## Rattus norvegicus Tetraspanin (Tspan9)

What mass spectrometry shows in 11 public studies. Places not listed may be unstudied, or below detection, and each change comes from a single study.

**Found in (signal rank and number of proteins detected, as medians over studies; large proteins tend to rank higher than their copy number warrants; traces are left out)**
- blood; no. 560 of 1400 (1 study)
- glomerulus; no. 1400 of 6200 (1 study)
- lung; no. 1900 of 7600 (2 studies, 970 to 2800)
- kidney tubules; no. 2800 of 5900 (1 study)
- heart; no. 3300 of 5500 (2 studies, 2600 to 4100)
- hippocampus; no. 5400 of 8500 (2 studies, 5200 to 5700)

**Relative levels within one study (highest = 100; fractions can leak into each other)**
- microvascular fragment spheroids 100, angiotumoroids 26

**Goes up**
- angiotumoroid (tumor cells plus microvascular fragments) vs tumor cell spheroid, in angiotumoroids of primary rat breast tumor cells co-cultured with adipose-derived microvascular fragments in low-attachment culture vs spheroids of primary rat breast tumor cells grown in low-attachment culture: quantified only in Angiotumoroid (n=4)

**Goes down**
- angiotumoroid (tumor cells plus microvascular fragments) vs microvascular fragment spheroid, in angiotumoroids of primary rat breast tumor cells co-cultured with adipose-derived microvascular fragments in low-attachment culture vs spheroids of rat adipose-derived microvascular fragments grown in low-attachment culture: 3.8x (n=4)
- 3 days of differentiation vs undifferentiated myoblasts, in membrane-enriched fraction of rat L6 myoblast cell line differentiated into myotubes: 1.8x (n=3)
- 7-day myotubes vs undifferentiated myoblasts, in membrane-enriched fraction of rat L6 myoblast cell line differentiated into myotubes: 2.1x (n=3)

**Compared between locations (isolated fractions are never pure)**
- tubules vs glomeruli, after ex vivo perifusion, in Rattus norvegicus: 2.9x lower (n=3)

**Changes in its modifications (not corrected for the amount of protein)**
- S49 phosphorylation (D4AAV9): hyperosmotic stress vs untreated, in differentiated rat L6 myotubes: 2.9x lower (n=3)